## Protein ECT2 (Ect2) in Mus musculus

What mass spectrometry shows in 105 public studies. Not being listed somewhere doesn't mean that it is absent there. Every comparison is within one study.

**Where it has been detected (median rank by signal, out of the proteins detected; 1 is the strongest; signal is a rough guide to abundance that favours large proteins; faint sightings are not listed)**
  GT1-7 cells [#870 of 4200 (1 study)]
  mIMCD-3 cells [#1200 of 4700 (1 study)]
  lymph node T cells [#2100 of 7000 (1 study)]
  KPK cells [#1700 of 3700 (1 study)]
  lung adenocarcinoma cells [#2200 of 5500 (1 study)]
  embryonic stem cells [#2200 of 5100 (22 studies, middle half 1900 to 2900)]
  ML-1 cells [#2600 of 7000 (1 study)]
  KP-1 cells [#1900 of 3600 (1 study)]
  MH22a cells [#2700 of 6300 (1 study)]
  B16-F10 cells [#3100 of 7400 (1 study)]
  spinal cord neural stem cells [#2800 of 5400 (1 study)]
  spermatocytes [#3200 of 7000 (1 study)]
  mini-oocytes [#3100 of 6000 (1 study)]
  pluripotent stem cells [#3400 of 7000 (1 study)]
  intestinal organoids [#2800 of 4600 (1 study)]
  embryonic fibroblasts [#3300 of 6700 (12 studies, middle half 2900 to 4600)]
  blood progenitor cells [#3800 of 8300 (1 study)]
  anterior presomitic mesoderm [#3600 of 7500 (1 study)]
  posterior presomitic mesoderm [#3700 of 7400 (1 study)]
  lung tumor [#2800 of 4400 (1 study)]
  embryo [#3100 of 5400 (2 studies, 3000 to 3200)]
  somites [#3800 of 7500 (1 study)]
  E0771 cells [#3400 of 6000 (1 study)]
  MII oocytes [#3200 of 5200 (2 studies, 3000 to 3500)]
  kidney medullary cells [#2900 of 4200 (1 study)]
  B cells [#3900 of 7500 (1 study)]
  CGR8 cells [#3500 of 6000 (1 study)]
  Neuro-2a cells [#3900 of 7200 (2 studies, 3400 to 4400)]
  colon epithelial cells [#3700 of 6200 (2 studies, 2600 to 4900)]
  head [#3600 of 5800 (1 study)]
  CD8+ T cells [#3900 of 6800 (3 studies, 3200 to 4700)]
  small cell lung cancer cells [#3600 of 5700 (1 study)]
  spermatogonia [#4100 of 7300 (1 study)]
  pancreatic cancer organoids [#3500 of 5100 (1 study)]
  round spermatids [#4100 of 7000 (1 study)]
  immortalized bone marrow-derived macrophages [#3500 of 5100 (1 study)]
  Th2 cells [#4200 of 7200 (2 studies)]
  MEF cells [#3600 of 5100 (1 study)]
  bone marrow-derived macrophages [#4100 of 6300 (3 studies, 4000 to 4100)]
  NIH-3T3 cells [#4200 of 6800 (1 study)]
  muscle stem cells [#4300 of 6900 (1 study)]
  T cells [#4600 of 7400 (1 study)]
  Hepa 1-6 cells [#4800 of 7800 (1 study)]
  embryo head [#5000 of 7400 (1 study)]
  IMG microglial cells [#5400 of 8300 (1 study)]

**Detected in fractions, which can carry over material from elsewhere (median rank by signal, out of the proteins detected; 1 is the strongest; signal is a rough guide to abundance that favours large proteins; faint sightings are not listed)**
  embryonic stem cells, chromatin [#970 of 3900 (4 studies, 650 to 1400)]
  bone marrow, cytoplasm [#1600 of 7300 (1 study)]

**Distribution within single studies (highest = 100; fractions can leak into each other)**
  fractions of 4T1 cells: blebbisomes 100, small extracellular vesicles 23, large extracellular vesicles 15

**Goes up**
  B cells purified from lymph nodes of adult C57BL/6 mice | anti-CD40 + IL-4 (40 h) vs naive | quantified only in CD40 + IL-4 (n=3)
  B cells purified from lymph nodes of adult C57BL/6 mice | anti-IgM (40 h) vs naive | quantified only in IgM (n=3)
  B cells purified from lymph nodes of adult C57BL/6 mice | anti-IgM + anti-CD40 (40 h) vs naive | quantified only in IgM + CD40 (n=3)
  B cells purified from lymph nodes of adult C57BL/6 mice | anti-IgM + anti-CD40 + IL-4 (40 h) vs naive | quantified only in IgM + CD40 + IL-4 (n=3)
  B cells purified from lymph nodes of adult C57BL/6 mice | anti-IgM + IL-4 (40 h) vs naive | quantified only in IgM + IL-4 (n=3)
  primary CD4+ T cells from mice transduced with a Foxk1 vector vs primary CD4+ T cells from mice transduced with an empty vector | FOXK1 overexpression vs empty vector, non-stimulated | 1.6-fold (n=4)
  activated OT-1 CD8 T cells expanded in culture from mouse lymph nodes, fixed and sorted by cell cycle phase | late G1 (high phospho-Rb) vs G0/early G1 (low phospho-Rb) | 2.3-fold (n=3)
  activated OT-1 CD8 T cells expanded in culture from mouse lymph nodes, fixed and sorted by cell cycle phase | S phase vs late G1 phase | 2.4-fold (n=3)
  activated OT-1 CD8 T cells expanded in culture from mouse lymph nodes, fixed and sorted by cell cycle phase | G2 and M phase vs late G1 phase | 3.2-fold (n=3)
  CD8+ T cells from wild-type mice | CD3/CD28 stimulation for 48 h vs not stimulated, Foxk1 knockout | quantified only in KO 48 h (n=4)
  mouse embryonic stem cells (E14TG2a) differentiated towards epiblast-like cells | 6 h of epiblast-like cell induction vs untreated | 1.6-fold (n=4)
  mouse embryonic stem cells (E14TG2a) differentiated towards epiblast-like cells | 24 h of epiblast-like cell induction vs untreated | 1.7-fold (n=4)
  mouse iKras pancreatic ductal adenocarcinoma cells | Kras G12D induction (doxycycline 24 h) vs uninduced | 3.9-fold (n=2)
  Lin-negative leukemia stem cells sorted from spleens of leukemic mice | Slc6a6 (TauT) knockout vs wild type | 1.7-fold (n=5)
  mouse embryonic fibroblast (MEF) cells | osmotic stress (sucrose 450 mosm/L, 24 h) vs control medium, both mock transfected | 2.1-fold (n=5)
  mouse embryonic fibroblast (MEF) cells | osmotic stress (sucrose 450 mosm/L, 24 h) vs control medium, both Bpgm knockdown | 1.7-fold (n=5)
  neural stem cells differentiated in culture from mouse E14 embryonic stem cells | Mettl9 knockout vs wild type | 2.1-fold (n=3)
  mouse NIH3T3 fibroblasts, fixed and sorted by cell cycle phase | G2 and M phase vs G1 phase | 4.1-fold (n=4)
  oocytes isolated from mouse ovaries | postnatal day 5 vs day 2 | 1.5-fold (n=6)
  oocytes isolated from mouse ovaries | postnatal day 15 vs day 10 | 1.6-fold (n=6)
  murine T cells | hypoxia vs normoxia, wild type | 1.7-fold (n=4)

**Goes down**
  primary B cells from mouse lymph nodes, activated in culture | rapamycin vs no rapamycin, both with anti-IgM + anti-CD40 + IL-4 | quantified only in IgM+CD40+IL-4 (n=3)
  mouse Ba/F3 cells expressing FLT3-ITD with the insertion in the juxtamembrane domain | quizartinib (24 h) vs untreated | 2.2-fold (n=4)
  mouse Ba/F3 cells expressing FLT3-ITD with the insertion in the tyrosine kinase domain | quizartinib (24 h) vs untreated | 2.2-fold (n=4)
  cytoplasmic fraction of bone marrow cells from INR leukemic mice co-cultured with bone marrow endothelial cells | Compound 27 Elovl1 inhibitor (5 days) vs vehicle | 1.5-fold (n=3)
  cultured Kras-driven mouse cancer cells (PMXS vector control line) | 24 h starvation vs untreated | 1.5-fold (n=3)
  mouse embryonic fibroblasts with wild-type eIF2α (S/S) | 200 nM halofuginone (5 h) vs untreated, in eIF2α S/S cells | 1.3-fold (n=2)
  mouse embryonic fibroblasts with non-phosphorylatable eIF2α (S51A, A/A) | 200 nM halofuginone (5 h) vs untreated, in eIF2α A/A cells | 1.4-fold (n=2)
  TRF2ts Trf2-/-;p53-/- mouse embryonic fibroblasts | LB100 vs control shRNA without drug, both after 3 h telomere uncapping at 37 °C | 1.6-fold (n=3)
  mouse embryonic stem cell-derived gastruloids | 72 h vs 0 h | 1.5-fold (n=3)
  mouse embryonic stem cell-derived gastruloids | 96 h vs 0 h | 1.9-fold (n=3)
  mouse embryonic stem cell-derived gastruloids | 120 h vs 0 h | 2.1-fold (n=3)
  mouse Hepa1-6 hepatoma cells | 6-AN/Cys@ZIF-8 (24 h) vs untreated | 1.8-fold (n=4)
  immortalised bone marrow-derived macrophages (iBMDM) from mice, control sgRNA | LPS (6 h) vs untreated | 1.9-fold (n=4)
  mini-gut organoids grown from mouse Lgr5+ intestinal stem cells in Matrigel | differentiated enterocyte-like state (Wnt inhibition with IWP-2) vs crypt-like state (Wnt stimulation with CHIR99021) | quantified only in crypt-like (n=3)
  mini-gut organoids grown in Matrigel from mouse Lgr5+ intestinal stem cells | differentiated (Wnt inhibition, IWP-2) vs crypt-like (Wnt stimulation, CHIR99021) | quantified only in Crypt-like (n=3)
  mouse macrophages in culture | Neisseria OMVs (50 µg/mL, 24 h) vs PBS | 39-fold (n=3)
  cultured primary mouse mast cells | IL-4 vs untreated | 3.4-fold (n=4)
  cultured primary mouse mast cells | IgE and IL-4 vs untreated | quantified only in untreated (n=4)
  cultured primary mouse mast cells | IgE and IL-33 vs untreated | 1.8-fold (n=4)
  cultured primary mouse mast cells | IL-4 and IL-33 vs untreated | 1.8-fold (n=4)
  cultured primary mouse mast cells | IgE, IL-4 and IL-33 vs untreated | quantified only in untreated (n=4)
  MutuDC dendritic cell line from mouse | CpG vs mock | 3.9-fold (n=3)
  oocytes isolated from mouse ovaries | postnatal day 21 vs day 15 | 2.5-fold (n=6)
  phagosomes isolated from RAW264.7 mouse macrophages | IFN-γ activation vs resting | 2.7-fold (n=3)
  RAW264.7-Dox-Cas9 mouse macrophage cells with Cas9 induced by doxycycline | LPS vs untreated, in ROSA control knockout cells | 3.9-fold (n=3)
  sorted male germ cells from mouse testis | round spermatids vs late diplotene spermatocytes | 2-fold (n=3)
  spleen of C57BL/6J mice | 4 weeks vs 1 week of age | 2.3-fold (n=10)
  spleen of C57BL/6J mice | 8 weeks vs 4 weeks of age | quantified only in 4 weeks (n=10)
  testes of postnatal day 14 mice | Stra8-Cre Rnu11 (U11 snRNA) knockout vs control | 1.5-fold (n=3)

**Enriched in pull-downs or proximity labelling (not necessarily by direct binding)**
  nuclear extracts of mouse embryonic stem cells incubated with beads | Klf2 pull-down vs control pull-down | quantified only in Klf2 pull-down (n=2, technical repeats)

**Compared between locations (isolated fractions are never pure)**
  mouse neural stem cells | nucleus vs cytosol | 1.6-fold higher (n=4)

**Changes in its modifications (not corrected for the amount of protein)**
  S367 phosphorylation (Q07139): mouse Ba/F3 cells expressing FLT3-ITD with the insertion in the juxtamembrane domain | quizartinib (24 h) vs untreated | 2-fold lower (n=4)
  S367 phosphorylation (Q07139): mouse NIH3T3 cell clones stably expressing human Erk1 | day 3 vs day 1 after plating, Erk1 R84H | 2.1-fold lower (n=3)
  S370 phosphorylation (Q07139): Erk1-knockout, Erk2-null mouse embryonic stem cells expressing analogue-sensitive Erk2 Q103A and inducible cRAF-ErT2 | 4OHT induction of cRAF-ErT2 (2 h) vs non-induced, both with DMSO | 1.4-fold higher (n=3)
  S372 phosphorylation (Q07139): Erk1-knockout, Erk2-null mouse embryonic stem cells expressing analogue-sensitive Erk2 Q103A and inducible cRAF-ErT2 | 4OHT induction of cRAF-ErT2 (2 h) vs non-induced, both with DMSO | 1.7-fold higher (n=3)
  S376 phosphorylation (Q07139): Erk1-knockout, Erk2-null mouse embryonic stem cells expressing analogue-sensitive Erk2 Q103A and inducible cRAF-ErT2 | 4OHT induction of cRAF-ErT2 (2 h) vs non-induced, both with DMSO | 1.6-fold higher (n=3)
  S376 phosphorylation (UID97572): mouse IB10 embryonic stem cells | 1 Gy X-rays vs unirradiated, 0.5 h after irradiation | 1.6-fold lower (n=6)
  S397 phosphorylation (Q07139): mouse embryonic stem cells grown in SILAC medium | etoposide (0.5 µM, 4 h) vs untreated | 2.5-fold lower (n=2)
  S397 phosphorylation (Q07139): mouse NIH3T3 cell clones stably expressing human Erk1 | day 3 vs day 1 after plating, wild-type Erk1 | 12-fold lower (n=3)
  S5 phosphorylation (Q07139): mouse embryonic stem cells (E14TG2a) differentiated towards epiblast-like cells | 30 min of epiblast-like cell induction vs untreated | 5-fold higher (n=4)
  S5 phosphorylation (Q07139): mouse embryonic stem cells (E14TG2a) differentiated towards epiblast-like cells | 1 h of epiblast-like cell induction vs untreated | 5.3-fold higher (n=4)
  S842 and/or S844 phosphorylation (Q07139): Erk1-knockout, Erk2-null mouse embryonic stem cells expressing analogue-sensitive Erk2 Q103A and inducible cRAF-ErT2 | 4OHT induction of cRAF-ErT2 (2 h) vs non-induced, both with DMSO | 1.9-fold higher (n=3)
  S865 phosphorylation (Q07139): mouse NMuMG mammary epithelial cells stably expressing the indicated construct | full-length Fgfr2 overexpression vs GFP | 1.7-fold lower (n=4)
  S865 phosphorylation (Q07139): mouse NMuMG mammary epithelial cells stably expressing the indicated construct | Fgfr2 lacking exon 18 overexpression vs GFP | 2.5-fold lower (n=4)
  S9 phosphorylation (Q07139): mouse embryonic stem cells (E14TG2a) differentiated towards epiblast-like cells | 30 min of epiblast-like cell induction vs untreated | 4.4-fold higher (n=4)
  S9 phosphorylation (Q07139): mouse embryonic stem cells (E14TG2a) differentiated towards epiblast-like cells | 1 h of epiblast-like cell induction vs untreated | 5.5-fold higher (n=4)
  T359 phosphorylation (Q07139): mouse NIH3T3 cell clones stably expressing human Erk1 | day 3 vs day 1 after plating, wild-type Erk1 | 6-fold lower (n=3)
  T359 phosphorylation (Q07139): mouse NIH3T3 cell clones stably expressing human Erk1 | day 3 vs day 1 after plating, Erk1 R84H | 2.4-fold lower (n=3)
  T359 phosphorylation (Q07139): mouse NMuMG mammary epithelial cells stably expressing the indicated construct | full-length Fgfr2 overexpression vs GFP | 1.8-fold lower (n=4)
  T359 phosphorylation (Q07139): mouse NMuMG mammary epithelial cells stably expressing the indicated construct | Fgfr2 lacking exon 18 overexpression vs GFP | 2.2-fold lower (n=4)
  T373 phosphorylation (UID133618): mouse IB10 embryonic stem cells | 1 Gy X-rays vs unirradiated, 0.5 h after irradiation | 1.5-fold lower (n=6)